# Oryza sativa Os05g0526400 (Reticulon-like protein) [B9FH17]

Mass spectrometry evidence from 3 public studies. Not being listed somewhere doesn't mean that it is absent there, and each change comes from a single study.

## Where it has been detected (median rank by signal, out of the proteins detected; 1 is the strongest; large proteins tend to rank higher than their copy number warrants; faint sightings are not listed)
seed; no. 1400 of 6000 (1 study)
leaf; no. 3600 of 6800 (2 studies, 3500 to 3800)

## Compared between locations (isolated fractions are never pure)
Oryza sativa; seed vs leaf: 7.5x higher (n=3)